Holliday junction branch migration complex subunit RuvA (ruvA), Pseudomonas aeruginosa

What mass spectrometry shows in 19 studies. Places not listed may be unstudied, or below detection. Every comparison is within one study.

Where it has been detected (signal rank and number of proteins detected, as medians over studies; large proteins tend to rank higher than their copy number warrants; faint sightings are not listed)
- intracellular in epithelial cells (Pseudomonas aeruginosa with Homo sapiens); #1400 of 4200 (1 study)
- cultured cells; #1200 of 2800 (14 studies, middle half 1100 to 1500)
- cultured cells (Pseudomonas aeruginosa with Pseudomonas phage WCHPA-P1); #1600 of 3400 (1 study)
- cultured cells (Pseudomonas aeruginosa with Pseudomonas phage phiKZ); #2100 of 3300 (1 study)

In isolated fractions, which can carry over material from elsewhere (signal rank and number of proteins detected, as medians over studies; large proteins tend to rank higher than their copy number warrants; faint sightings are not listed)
- cultured cells, extracellular vesicles; #440 of 1800 (1 study)

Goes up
- Pseudomonas aeruginosa UCBPP-PA14 cells in MOPS minimal medium; nutrient-replete growth vs 48 h nitrogen starvation: 2.1-fold (n=4)
- Pseudomonas aeruginosa PA14 liquid cultures; 3 h vs 1 h of growth: 2.4-fold (n=4)

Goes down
- Pseudomonas aeruginosa PA14 cells grown in metal-replete chemically defined medium; 10 µM calprotectin vs untreated: quantified only in Control (n=5)
- Pseudomonas aeruginosa cultured in LB medium to early stationary phase; oxaborole-resistant mutant 5 vs wild type: 2.2-fold (n=4)